# Escherichia coli K-12 total membrane vesicles before sucrose gradient separation (rows 1–284 of 1994)

Escherichia coli K-12 MG1655 cells were grown in LB at 37°C to mid-exponential phase, lysed and ultracentrifuged to collect total membrane vesicles. This material contains both inner (cytoplasmic) membrane and outer membrane, and it was the input later separated on a sucrose density gradient. Proteins were measured by TMT-labelled shotgun proteomics.

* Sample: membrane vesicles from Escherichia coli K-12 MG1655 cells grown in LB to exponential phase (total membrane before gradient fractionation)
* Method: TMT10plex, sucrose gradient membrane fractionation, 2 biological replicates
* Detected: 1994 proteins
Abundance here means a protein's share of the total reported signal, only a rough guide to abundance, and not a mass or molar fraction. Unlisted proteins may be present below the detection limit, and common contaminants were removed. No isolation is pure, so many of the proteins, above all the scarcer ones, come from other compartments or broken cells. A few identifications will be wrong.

Outer membrane protein A (ompA) [P0A910]: 13000 ppm, annotated in: cell outer membrane; ATP synthase subunit alpha (atpA) [P0ABB0]: 11000 ppm, annotated in: cell inner membrane; Pyruvate dehydrogenase E1 component (aceE) [P0AFG8]: 9700 ppm; Outer membrane porin C (ompC) [P06996]: 8900 ppm, annotated in: cell outer membrane; Outer membrane porin F (ompF) [P02931]: 8900 ppm, annotated in: cell outer membrane; Outer membrane protein assembly factor BamA (bamA) [P0A940]: 8100 ppm, annotated in: cell outer membrane; ATP synthase subunit beta (atpD) [P0ABB4]: 6900 ppm, annotated in: cell inner membrane; Elongation factor Tu 1 (tufA) [P0CE47]: 6800 ppm, annotated in: cytoplasm and cell inner membrane; ATP-dependent zinc metalloprotease FtsH (ftsH) [P0AAI3]: 6700 ppm, annotated in: cell inner membrane; Dihydrolipoyllysine-residue acetyltransferase component of pyruvate dehydrogenase complex (aceF) [P06959]: 5900 ppm.
Protease 7 (ompT) [P09169]: 5700 ppm, annotated in: cell outer membrane; Periplasmic chaperone PpiD (ppiD) [P0ADY1]: 5200 ppm, annotated in: cell inner membrane; Small ribosomal subunit protein uS2 (rpsB) [P0A7V0]: 5000 ppm; Respiratory nitrate reductase 1 alpha chain (narG) [P09152]: 4900 ppm, annotated in: cell membrane; PTS system mannose-specific EIIAB component (manX) [P69797]: 4700 ppm, annotated in: cytoplasm and cell inner membrane; Protein translocase subunit SecD (secD) [P0AG90]: 4700 ppm, annotated in: cell inner membrane; Formate dehydrogenase-O major subunit (fdoG) [P32176]: 4400 ppm, annotated in: periplasm; DNA-directed RNA polymerase subunit beta (rpoB) [P0A8V2]: 4400 ppm; Outer membrane protein X (ompX) [P0A917]: 4200 ppm, annotated in: cell outer membrane; Type II NADH:quinone oxidoreductase (ndh) [P00393]: 4200 ppm, annotated in: cell inner membrane.
Peptidoglycan-associated lipoprotein (pal) [P0A912]: 4200 ppm, annotated in: cell outer membrane; Outer membrane protein TolC (tolC) [P02930]: 4100 ppm, annotated in: cell outer membrane; Ferrichrome outer membrane transporter/phage receptor (fhuA) [P06971]: 4100 ppm, annotated in: cell outer membrane; Large ribosomal subunit protein uL5 (rplE) [P62399]: 4000 ppm; Multidrug efflux pump subunit AcrB (acrB) [P31224]: 4000 ppm, annotated in: cell inner membrane; Glycine--tRNA ligase beta subunit (glyS) [P00961]: 3900 ppm, annotated in: cytoplasm; Modulator of FtsH protease HflK (hflK) [P0ABC7]: 3900 ppm, annotated in: cell inner membrane; Small ribosomal subunit protein bS1 (rpsA) [P0AG67]: 3800 ppm, annotated in: cytoplasm; ATP synthase subunit b (atpF) [P0ABA0]: 3800 ppm, annotated in: cell inner membrane; Tryptophanase (tnaA) [P0A853]: 3800 ppm, annotated in: cytoplasm.
LPS-assembly protein LptD (lptD) [P31554]: 3800 ppm, annotated in: cell outer membrane; Bifunctional aldehyde-alcohol dehydrogenase AdhE (adhE) [P0A9Q7]: 3800 ppm; DNA-directed RNA polymerase subunit beta' (rpoC) [P0A8T7]: 3600 ppm; Dihydrolipoyl dehydrogenase (lpdA) [P0A9P0]: 3600 ppm, annotated in: cytoplasm and cell inner membrane; NADH-quinone oxidoreductase subunit C/D (nuoC) [P33599]: 3400 ppm, annotated in: cytoplasm and cell inner membrane; Succinate dehydrogenase flavoprotein subunit (sdhA) [P0AC41]: 3300 ppm, annotated in: cell inner membrane; Aerobic glycerol-3-phosphate dehydrogenase (glpD) [P13035]: 3300 ppm, annotated in: cytoplasm; Protein translocase subunit SecA (secA) [P10408]: 3200 ppm, annotated in: cell inner membrane and cytoplasm; Chaperonin GroEL (groEL) [P0A6F5]: 3200 ppm, annotated in: cytoplasm; Membrane protein insertase YidC (yidC) [P25714]: 3200 ppm, annotated in: cell inner membrane.
Fe(3+) dicitrate transport protein FecA (fecA) [P13036]: 3100 ppm, annotated in: cell outer membrane; Chaperone protein ClpB (clpB) [P63284]: 3100 ppm, annotated in: cytoplasm; ATP synthase gamma chain (atpG) [P0ABA6]: 3100 ppm, annotated in: cell inner membrane; Protein YdgA (ydgA) [P77804]: 3000 ppm, annotated in: cell inner membrane; Major outer membrane lipoprotein Lpp (lpp) [P69776]: 3000 ppm, annotated in: cell outer membrane and secreted; Fumarate reductase flavoprotein subunit (frdA) [P00363]: 3000 ppm, annotated in: cell inner membrane; Small ribosomal subunit protein uS3 (rpsC) [P0A7V3]: 3000 ppm; Outer membrane protein assembly factor BamB (bamB) [P77774]: 2900 ppm, annotated in: cell outer membrane; Glycerol-3-phosphate acyltransferase (plsB) [P0A7A7]: 2900 ppm, annotated in: cell inner membrane; Large ribosomal subunit protein uL1 (rplA) [P0A7L0]: 2800 ppm.
Ribonuclease E (rne) [P21513]: 2800 ppm, annotated in: cytoplasm and cell inner membrane; NADH-quinone oxidoreductase subunit G (nuoG) [P33602]: 2700 ppm, annotated in: cytoplasm and cell inner membrane; Magnesium-transporting ATPase, P-type 1 (mgtA) [P0ABB8]: 2700 ppm, annotated in: cell inner membrane; DNA protection during starvation protein (dps) [P0ABT2]: 2700 ppm, annotated in: cytoplasm and nucleoid; Modulator of FtsH protease HflC (hflC) [P0ABC3]: 2700 ppm, annotated in: cell inner membrane; Cytochrome bd-I ubiquinol oxidase subunit 1 (cydA) [P0ABJ9]: 2700 ppm, annotated in: cell inner membrane; ATP-dependent lipid A-core flippase (msbA) [P60752]: 2600 ppm, annotated in: cell inner membrane; Cytochrome bo(3) ubiquinol oxidase subunit 2 (cyoA) [P0ABJ1]: 2600 ppm, annotated in: cell inner membrane; Chain length determinant protein (wzzB) [P76372]: 2600 ppm, annotated in: cell inner membrane; Chromosome partition protein MukB (mukB) [P22523]: 2600 ppm, annotated in: cytoplasm and nucleoid.
Multidrug efflux pump subunit AcrA (acrA) [P0AE06]: 2600 ppm, annotated in: cell inner membrane; Penicillin-binding protein 1A (mrcA) [P02918]: 2600 ppm, annotated in: cell inner membrane; PTS system glucose-specific EIICB component (ptsG) [P69786]: 2500 ppm, annotated in: cell inner membrane; Vitamin B12 transporter BtuB (btuB) [P06129]: 2500 ppm, annotated in: cell outer membrane; D-alanyl-D-alanine carboxypeptidase DacA (dacA) [P0AEB2]: 2500 ppm, annotated in: cell inner membrane; Mechanosensitive channel MscK (mscK) [P77338]: 2500 ppm, annotated in: cell inner membrane; Large ribosomal subunit protein uL13 (rplM) [P0AA10]: 2500 ppm; Potassium binding protein Kbp (kbp) [P0ADE6]: 2500 ppm, annotated in: cytoplasm; PTS system fructose-specific EIIB'BC component (fruA) [P20966]: 2400 ppm, annotated in: cell inner membrane; Penicillin-binding protein 1B (mrcB) [P02919]: 2400 ppm, annotated in: cell inner membrane.
D-alanyl-D-alanine carboxypeptidase DacC (dacC) [P08506]: 2400 ppm, annotated in: cell inner membrane; NAD(P) transhydrogenase subunit alpha (pntA) [P07001]: 2400 ppm, annotated in: cell inner membrane; Translation initiation factor IF-2 (infB) [P0A705]: 2300 ppm, annotated in: cytoplasm; Beta-1,6-galactofuranosyltransferase WbbI (wbbI) [P37749]: 2300 ppm, annotated in: cytoplasm; Chaperone protein DnaK (dnaK) [P0A6Y8]: 2300 ppm, annotated in: cytoplasm and cell inner membrane; DNA gyrase subunit B (gyrB) [P0AES6]: 2300 ppm, annotated in: cytoplasm; Ancillary SecYEG translocon subunit (yfgM) [P76576]: 2300 ppm, annotated in: cell inner membrane; Elongation factor G (fusA) [P0A6M8]: 2300 ppm, annotated in: cytoplasm; Formate dehydrogenase, nitrate-inducible, major subunit (fdnG) [P24183]: 2300 ppm, annotated in: periplasm; Small ribosomal subunit protein uS4 (rpsD) [P0A7V8]: 2300 ppm.
NADH-quinone oxidoreductase subunit I (nuoI) [P0AFD6]: 2300 ppm, annotated in: cell inner membrane; Respiratory nitrate reductase 1 beta chain (narH) [P11349]: 2200 ppm, annotated in: cell membrane; Outer membrane lipoprotein SlyB (slyB) [P0A905]: 2200 ppm, annotated in: cell outer membrane; RNA polymerase-associated protein RapA (rapA) [P60240]: 2100 ppm; Glucans biosynthesis glucosyltransferase H (mdoH) [P62517]: 2100 ppm, annotated in: cell inner membrane; Signal recognition particle protein (ffh) [P0AGD7]: 2100 ppm, annotated in: cytoplasm; Oligopeptide transport ATP-binding protein OppF (oppF) [P77737]: 2100 ppm, annotated in: cell inner membrane; Spermidine/putrescine import ATP-binding protein PotA (potA) [P69874]: 2100 ppm, annotated in: cell inner membrane; Large ribosomal subunit protein bL12 (rplL) [P0A7K2]: 2100 ppm; Quinoprotein glucose dehydrogenase (gcd) [P15877]: 2000 ppm, annotated in: cell inner membrane.
Chaperone protein HtpG (htpG) [P0A6Z3]: 2000 ppm, annotated in: cytoplasm and cell inner membrane; Nucleoside-specific channel-forming protein Tsx (tsx) [P0A927]: 2000 ppm, annotated in: cell outer membrane; Outer membrane protein assembly factor BamC (bamC) [P0A903]: 2000 ppm, annotated in: cell outer membrane; Penicillin-binding protein activator LpoA (lpoA) [P45464]: 2000 ppm, annotated in: cell outer membrane; Serine transporter SdaC (sdaC) [P0AAD6]: 2000 ppm, annotated in: cell inner membrane; Transcription termination factor Rho (rho) [P0AG30]: 2000 ppm; Small ribosomal subunit protein uS10 (rpsJ) [P0A7R5]: 2000 ppm; Succinate dehydrogenase iron-sulfur subunit (sdhB) [P07014]: 2000 ppm, annotated in: cell inner membrane; Outer membrane protein assembly factor BamD (bamD) [P0AC02]: 2000 ppm, annotated in: cell outer membrane; Lon protease (lon) [P0A9M0]: 2000 ppm, annotated in: cytoplasm.
Large ribosomal subunit protein uL10 (rplJ) [P0A7J3]: 2000 ppm; Phosphoglycerol transferase I (mdoB) [P39401]: 1900 ppm, annotated in: cell inner membrane; Cell division protein DamX (damX) [P11557]: 1900 ppm, annotated in: cell inner membrane; Dimethyl sulfoxide reductase DmsA (dmsA) [P18775]: 1900 ppm, annotated in: cell membrane; Uncharacterized protein YqjD (yqjD) [P64581]: 1900 ppm, annotated in: cell inner membrane; NADH-quinone oxidoreductase subunit F (nuoF) [P31979]: 1900 ppm; Protein translocase subunit SecY (secY) [P0AGA2]: 1900 ppm, annotated in: cell inner membrane; Alpha-2-macroglobulin (yfhM) [P76578]: 1900 ppm, annotated in: cell inner membrane; Polyribonucleotide nucleotidyltransferase (pnp) [P05055]: 1900 ppm, annotated in: cytoplasm; Trigger factor (tig) [P0A850]: 1900 ppm, annotated in: cytoplasm.
Bifunctional protein Aas (aas) [P31119]: 1800 ppm, annotated in: cell inner membrane; Ribonucleoside-diphosphate reductase 1 subunit alpha (nrdA) [P00452]: 1800 ppm; Large ribosomal subunit protein uL4 (rplD) [P60723]: 1800 ppm; Z-ring associated protein G (zapG) [P0ADW3]: 1800 ppm, annotated in: cell inner membrane; Elongation factor 4 (lepA) [P60785]: 1800 ppm, annotated in: cell inner membrane; Galactose/methyl galactoside import ATP-binding protein MglA (mglA) [P0AAG8]: 1800 ppm, annotated in: cell inner membrane; Adenylosuccinate synthetase (purA) [P0A7D4]: 1800 ppm, annotated in: cytoplasm; Quinone-dependent D-lactate dehydrogenase (dld) [P06149]: 1800 ppm, annotated in: cell inner membrane; Dihydroorotate dehydrogenase (quinone) (pyrD) [P0A7E1]: 1800 ppm, annotated in: cell membrane; Long-chain fatty acid transport protein (fadL) [P10384]: 1800 ppm, annotated in: cell outer membrane.
CTP synthase (pyrG) [P0A7E5]: 1800 ppm, annotated in: cytoplasm; Intermembrane transport protein PqiB (pqiB) [P43671]: 1800 ppm, annotated in: cell inner membrane; ATP-dependent RNA helicase RhlB (rhlB) [P0A8J8]: 1800 ppm, annotated in: cytoplasm; D-tagatose-1,6-bisphosphate aldolase subunit GatZ (gatZ) [P0C8J8]: 1700 ppm; Large ribosomal subunit protein uL15 (rplO) [P02413]: 1700 ppm; Pole-localizer protein TmaR (tmaR) [P0A8M6]: 1700 ppm, annotated in: cytoplasm; Oligopeptide transport ATP-binding protein OppD (oppD) [P76027]: 1700 ppm, annotated in: cell inner membrane; Maltose/maltodextrin import ATP-binding protein MalK (malK) [P68187]: 1700 ppm, annotated in: cell inner membrane; ATP-dependent Clp protease ATP-binding subunit ClpA (clpA) [P0ABH9]: 1700 ppm; Zinc/cadmium/lead-transporting P-type ATPase (zntA) [P37617]: 1700 ppm, annotated in: cell inner membrane.
Isocitrate lyase (aceA) [P0A9G6]: 1700 ppm; Large ribosomal subunit protein uL3 (rplC) [P60438]: 1700 ppm; ATP synthase subunit delta (atpH) [P0ABA4]: 1700 ppm, annotated in: cell inner membrane; 2-oxoglutarate dehydrogenase E1 component (sucA) [P0AFG3]: 1700 ppm; Phosphoethanolamine transferase EptC (eptC) [P0CB39]: 1700 ppm, annotated in: cell inner membrane; Small ribosomal subunit protein uS7 (rpsG) [P02359]: 1600 ppm; Translocation and assembly module subunit TamB (tamB) [P39321]: 1600 ppm, annotated in: cell inner membrane; Pyruvate/proton symporter BtsT (btsT) [P39396]: 1600 ppm, annotated in: cell inner membrane; Phosphoenolpyruvate-protein phosphotransferase (ptsI) [P08839]: 1600 ppm, annotated in: cytoplasm; Multiphosphoryl transfer protein (fruB) [P69811]: 1600 ppm, annotated in: cytoplasm.
Cell division protein FtsZ (ftsZ) [P0A9A6]: 1600 ppm, annotated in: cytoplasm; Probable protease SohB (sohB) [P0AG14]: 1600 ppm, annotated in: cell inner membrane; Sec translocon accessory complex subunit YajC (yajC) [P0ADZ7]: 1600 ppm, annotated in: cell inner membrane; D-methionine-binding lipoprotein MetQ (metQ) [P28635]: 1600 ppm, annotated in: cell membrane; Biotin carboxylase (accC) [P24182]: 1600 ppm; Signal recognition particle receptor FtsY (ftsY) [P10121]: 1600 ppm, annotated in: cell inner membrane and cytoplasm; Small ribosomal subunit protein uS5 (rpsE) [P0A7W1]: 1600 ppm; Peptidoglycan D,D-transpeptidase FtsI (ftsI) [P0AD68]: 1600 ppm, annotated in: cell inner membrane; Formate acetyltransferase 1 (pflB) [P09373]: 1600 ppm, annotated in: cytoplasm; GTP-binding protein TypA/BipA (TYPA) [P32132]: 1600 ppm.
GTPase Der (der) [P0A6P5]: 1600 ppm; Energy-dependent translational throttle protein EttA (ettA) [P0A9W3]: 1600 ppm, annotated in: cytoplasm; Peptidoglycan D,D-transpeptidase MrdA (mrdA) [P0AD65]: 1600 ppm, annotated in: cell inner membrane; RNA polymerase sigma factor RpoD (rpoD) [P00579]: 1600 ppm, annotated in: cytoplasm; Outer membrane lipoprotein DolP (dolP) [P64596]: 1500 ppm, annotated in: cell outer membrane; Alanine--tRNA ligase (alaS) [P00957]: 1500 ppm, annotated in: cytoplasm; Adenylosuccinate lyase (purB) [P0AB89]: 1500 ppm; Cytochrome bo(3) ubiquinol oxidase subunit 1 (cyoB) [P0ABI8]: 1500 ppm, annotated in: cell inner membrane; L-lactate dehydrogenase (lldD) [P33232]: 1500 ppm, annotated in: cell inner membrane; Uncharacterized lipoprotein YdcL (ydcL) [P64451]: 1500 ppm, annotated in: cell membrane.
L-serine dehydratase 2 (sdaB) [P30744]: 1500 ppm; PTS system mannose-specific EIID component (manZ) [P69805]: 1500 ppm, annotated in: cell inner membrane; Maltoporin (lamB) [P02943]: 1500 ppm, annotated in: cell outer membrane; Osmotically-inducible putative lipoprotein OsmE (osmE) [P0ADB1]: 1500 ppm, annotated in: cell inner membrane; LPS-assembly lipoprotein LptE (lptE) [P0ADC1]: 1500 ppm, annotated in: cell outer membrane; Large ribosomal subunit protein bL9 (rplI) [P0A7R1]: 1500 ppm; Uncharacterized ABC transporter ATP-binding protein YadG (yadG) [P36879]: 1500 ppm; Cell shape-determining protein MreB (mreB) [P0A9X4]: 1500 ppm, annotated in: cytoplasm; Large ribosomal subunit protein uL22 (rplV) [P61175]: 1500 ppm; Large ribosomal subunit protein uL29 (rpmC) [P0A7M6]: 1500 ppm.
Aconitate hydratase B (acnB) [P36683]: 1500 ppm; Phosphotransferase RcsD (rcsD) [P39838]: 1500 ppm, annotated in: cell inner membrane; Tol-Pal system protein TolA (tolA) [P19934]: 1500 ppm, annotated in: cell inner membrane; Large ribosomal subunit protein bL20 (rplT) [P0A7L3]: 1500 ppm; Protease 4 (sppA) [P08395]: 1400 ppm, annotated in: cell inner membrane; ECA polysaccharide chain length modulation protein (wzzE) [P0AG00]: 1400 ppm, annotated in: cell inner membrane; PTS system trehalose-specific EIIBC component (treB) [P36672]: 1400 ppm, annotated in: cell inner membrane; NAD(P) transhydrogenase subunit beta (pntB) [P0AB67]: 1400 ppm, annotated in: cell inner membrane; Ribose import ATP-binding protein RbsA (rbsA) [P04983]: 1400 ppm, annotated in: cell inner membrane; Glycerol-3-phosphate transporter (glpT) [P08194]: 1400 ppm, annotated in: cell inner membrane.
Large ribosomal subunit protein uL2 (rplB) [P60422]: 1400 ppm; Pyrroloquinoline quinone transporter (pqqU) [P76115]: 1400 ppm, annotated in: cell outer membrane; Septum site-determining protein MinD (minD) [P0AEZ3]: 1400 ppm, annotated in: cell inner membrane; Phosphate acetyltransferase (pta) [P0A9M8]: 1400 ppm, annotated in: cytoplasm; Dihydrolipoyllysine-residue succinyltransferase component of 2-oxoglutarate dehydrogenase complex (sucB) [P0AFG6]: 1400 ppm; Aerobic respiration control sensor protein ArcB (arcB) [P0AEC3]: 1400 ppm, annotated in: cell inner membrane; Large ribosomal subunit protein bL28 (rpmB) [P0A7M2]: 1400 ppm; Lipophilic envelope-spanning tunnel protein B (letB) [P76272]: 1400 ppm, annotated in: cell inner membrane; Formate dehydrogenase-O iron-sulfur subunit (fdoH) [P0AAJ5]: 1400 ppm, annotated in: cell membrane; PTS system N-acetylglucosamine-specific EIICBA component (nagE) [P09323]: 1400 ppm, annotated in: cell inner membrane.
ATP-dependent RNA helicase DeaD (deaD) [P0A9P6]: 1300 ppm, annotated in: cytoplasm; Cytosol aminopeptidase (pepA) [P68767]: 1300 ppm; Putative glycosyltransferase WbbK (wbbK) [P37751]: 1300 ppm, annotated in: cell inner membrane; Large ribosomal subunit protein uL6 (rplF) [P0AG55]: 1300 ppm; Endolytic murein transglycosylase (mltG) [P28306]: 1300 ppm, annotated in: cell inner membrane; NADH-quinone oxidoreductase subunit B (nuoB) [P0AFC7]: 1300 ppm, annotated in: cell inner membrane; Small ribosomal subunit protein uS13 (rpsM) [P0A7S9]: 1300 ppm; Multidrug export protein EmrA (emrA) [P27303]: 1300 ppm, annotated in: cell inner membrane; Glycerol kinase (glpK) [P0A6F3]: 1300 ppm; Outer-membrane lipoprotein LolB (lolB) [P61320]: 1300 ppm, annotated in: cell outer membrane.
Transcription termination/antitermination protein NusG (nusG) [P0AFG0]: 1300 ppm; Signal peptidase I (lepB) [P00803]: 1300 ppm, annotated in: cell inner membrane; Inner membrane lipoprotein DcrB (dcrB) [P0AEE1]: 1300 ppm, annotated in: cell membrane; DNA-binding transcriptional dual regulator CRP (crp) [P0ACJ8]: 1300 ppm; Probable cyclic di-GMP phosphodiesterase PdeK (pdeK) [P37649]: 1300 ppm, annotated in: cell membrane; Phosphate import ATP-binding protein PstB (pstB) [P0AAH0]: 1300 ppm, annotated in: cell inner membrane; ATP-dependent Clp protease ATP-binding subunit ClpX (clpX) [P0A6H1]: 1300 ppm; Copper-exporting P-type ATPase (copA) [Q59385]: 1200 ppm, annotated in: cell inner membrane and cytoplasm; Chromosomal replication initiator protein DnaA (dnaA) [P03004]: 1200 ppm, annotated in: cytoplasm and nucleoid; Protein ElaB (elaB) [P0AEH5]: 1200 ppm, annotated in: cell inner membrane.
Low-affinity inorganic phosphate transporter PitA (pitA) [P0AFJ7]: 1200 ppm, annotated in: cell inner membrane; ATP-binding protein Uup (uup) [P43672]: 1200 ppm, annotated in: cytoplasm; Glutathione/L-cysteine transport system ATP-binding/permease protein CydD (cydD) [P29018]: 1200 ppm, annotated in: cell inner membrane; Periplasmic serine endoprotease DegP (degP) [P0C0V0]: 1200 ppm, annotated in: cell inner membrane; Miniconductance mechanosensitive channel MscM (mscM) [P39285]: 1200 ppm, annotated in: cell inner membrane; Small ribosomal subunit protein uS8 (rpsH) [P0A7W7]: 1200 ppm; Cell shape-determining protein MreC (mreC) [P16926]: 1200 ppm, annotated in: cell inner membrane; Putative acyl-CoA thioester hydrolase YbhC (ybhC) [P46130]: 1200 ppm, annotated in: cell outer membrane; Translocation and assembly module subunit TamA (tamA) [P0ADE4]: 1200 ppm, annotated in: cell outer membrane; Protein HemX (hemX) [P09127]: 1200 ppm, annotated in: cell inner membrane.
Elongation factor Ts (tsf) [P0A6P1]: 1200 ppm, annotated in: cytoplasm; Biosynthetic arginine decarboxylase (speA) [P21170]: 1200 ppm, annotated in: periplasm; AsmA family protein YhjG (yhjG) [P37645]: 1200 ppm, annotated in: cell inner membrane; Uncharacterized lipoprotein YajG (yajG) [P0ADA5]: 1200 ppm, annotated in: cell membrane; Transcription-repair-coupling factor (mfd) [P30958]: 1200 ppm, annotated in: cytoplasm; Protein RecA (recA) [P0A7G6]: 1200 ppm, annotated in: cytoplasm; Enolase (eno) [P0A6P9]: 1200 ppm, annotated in: cytoplasm and cytoskeleton; Glutamate/gamma-aminobutyrate antiporter (gadC) [P63235]: 1200 ppm, annotated in: cell inner membrane; PTS system mannitol-specific EIICBA component (mtlA) [P00550]: 1200 ppm, annotated in: cell inner membrane; Uncharacterized protein YhiI (yhiI) [P37626]: 1200 ppm.
Bifunctional protein HldE (hldE) [P76658]: 1100 ppm; Multidrug resistance protein MdtE (mdtE) [P37636]: 1100 ppm, annotated in: cell inner membrane; D-2-hydroxyglutarate dehydrogenase (ydiJ) [P77748]: 1100 ppm; Nitrite reductase (NADH) large subunit (nirB) [P08201]: 1100 ppm; Tail-specific protease (prc) [P23865]: 1100 ppm, annotated in: cell inner membrane; Bifunctional aspartokinase/homoserine dehydrogenase 1 (thrA) [P00561]: 1100 ppm; Cytoskeleton protein RodZ (rodZ) [P27434]: 1100 ppm, annotated in: cell inner membrane; Cell division protein FtsN (ftsN) [P29131]: 1100 ppm, annotated in: cell inner membrane; D-amino acid dehydrogenase (dadA) [P0A6J5]: 1100 ppm, annotated in: cell inner membrane; Lipopolysaccharide export system permease protein LptG (lptG) [P0ADC6]: 1100 ppm, annotated in: cell inner membrane.
Small ribosomal subunit protein bS20 (rpsT) [P0A7U7]: 1100 ppm; Maltodextrin phosphorylase (malP) [P00490]: 1100 ppm; Protein YhgF (yhgF) [P46837]: 1100 ppm; L-threonine dehydratase catabolic TdcB (tdcB) [P0AGF6]: 1100 ppm; 1-phosphofructokinase (fruK) [P0AEW9]: 1100 ppm; Small ribosomal subunit protein uS9 (rpsI) [P0A7X3]: 1100 ppm; D-tagatose-1,6-bisphosphate aldolase subunit GatY (gatY) [P0C8J6]: 1100 ppm; Transcriptional regulatory protein RcsB (rcsB) [P0DMC7]: 1100 ppm; Prophage lipoprotein Bor homolog (borD) [P77330]: 1100 ppm, annotated in: cell membrane; UDP-N-acetyl-D-mannosaminuronic acid transferase (wecG) [P27836]: 1100 ppm.
Uncharacterized protein YgiM (ygiM) [P0ADT8]: 1000 ppm, annotated in: membrane; Large ribosomal subunit protein bL19 (rplS) [P0A7K6]: 1000 ppm; Anaerobic glycerol-3-phosphate dehydrogenase subunit A (glpA) [P0A9C0]: 1000 ppm, annotated in: cell inner membrane; Putative membrane protein IgaA homolog (yrfF) [P45800]: 1000 ppm, annotated in: cell inner membrane; S-adenosylmethionine synthase (metK) [P0A817]: 1000 ppm, annotated in: cytoplasm; Putative lipopolysaccharide heptosyltransferase 4 (waaU) [P27242]: 1000 ppm; Probable ATP-binding protein YbiT (ybiT) [P0A9U3]: 1000 ppm; Catecholate siderophore receptor Fiu (fiu) [P75780]: 1000 ppm, annotated in: cell outer membrane; Intermembrane phospholipid transport system lipoprotein MlaA (mlaA) [P76506]: 1000 ppm, annotated in: cell outer membrane; Ion-translocating oxidoreductase complex subunit C (rsxC) [P77611]: 1000 ppm, annotated in: cell inner membrane.
DNA translocase FtsK (ftsK) [P46889]: 1000 ppm, annotated in: cell inner membrane; Ribonucleoside-diphosphate reductase 1 subunit beta (nrdB) [P69924]: 990 ppm; ATP synthase epsilon chain (atpC) [P0A6E6]: 990 ppm, annotated in: cell inner membrane; Uncharacterized protein YibN (yibN) [P0AG27]: 990 ppm; Sec-independent protein translocase protein TatB (tatB) [P69425]: 990 ppm, annotated in: cell inner membrane; Glyceraldehyde-3-phosphate dehydrogenase A (gapA) [P0A9B2]: 970 ppm, annotated in: cytoplasm; Large ribosomal subunit protein uL11 (rplK) [P0A7J7]: 970 ppm; Nucleoside permease NupC (nupC) [P0AFF2]: 960 ppm, annotated in: cell inner membrane; 30S ribosome-binding factor (rbfA) [P0A7G2]: 960 ppm, annotated in: cytoplasm; Intermembrane phospholipid transporter YhdP (yhdP) [P46474]: 960 ppm, annotated in: cell inner membrane.
Acetyl-coenzyme A carboxylase carboxyl transferase subunit alpha (accA) [P0ABD5]: 960 ppm, annotated in: cytoplasm; Bifunctional protein PutA (putA) [P09546]: 960 ppm; Oligopeptide transport system permease protein OppC (oppC) [P0AFH6]: 960 ppm, annotated in: cell inner membrane; Glutamate 5-kinase (proB) [P0A7B5]: 960 ppm, annotated in: cytoplasm; ATP-dependent protease ATPase subunit HslU (hslU) [P0A6H5]: 960 ppm, annotated in: cytoplasm; Tol-Pal system protein TolQ (tolQ) [P0ABU9]: 960 ppm, annotated in: cell inner membrane; Lipopolysaccharide core biosynthesis protein WaaS (waaS) [P27126]: 950 ppm; Acyl-coenzyme A dehydrogenase (fadE) [Q47146]: 950 ppm; UTP--glucose-1-phosphate uridylyltransferase (galU) [P0AEP3]: 950 ppm; Protein translocase subunit SecF (secF) [P0AG93]: 950 ppm, annotated in: cell inner membrane.
Protein AsmA (asmA) [P28249]: 950 ppm, annotated in: cell inner membrane; Protein YdgH (ydgH) [P76177]: 940 ppm; Lipoyl synthase (lipA) [P60716]: 940 ppm, annotated in: cytoplasm; Uncharacterized lipoprotein YedD (yedD) [P31063]: 930 ppm, annotated in: cell membrane.

Outer membrane proteins such as OmpA, the porins OmpC and OmpF, and BamA rank highest, alongside inner membrane machinery like ATP synthase, FtsH and SecD. Cytoplasmic complexes, including pyruvate dehydrogenase, ribosomal proteins and RNA polymerase, also feature, since large assemblies co-sediment with or bind to membranes during ultracentrifugation.